RNA-splicing ligase RtcB homolog (rtcb) in Xenopus tropicalis

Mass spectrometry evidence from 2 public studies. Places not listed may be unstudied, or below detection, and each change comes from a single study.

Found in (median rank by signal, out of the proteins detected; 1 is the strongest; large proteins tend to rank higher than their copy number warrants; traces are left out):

  embryo: no. 600 of 1900 (1 study)
  toe tip with claw: no. 790 of 2100 (1 study)
  toe tip: no. 840 of 2300 (1 study)
  back skin: no. 1100 of 2100 (1 study)

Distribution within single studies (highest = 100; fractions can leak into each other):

  toe tip with claw 100, toe tip 72, back skin 40

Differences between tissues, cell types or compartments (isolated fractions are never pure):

  clawed inner toe tips vs back skin, in Xenopus tropicalis: 2.3× higher (n=3)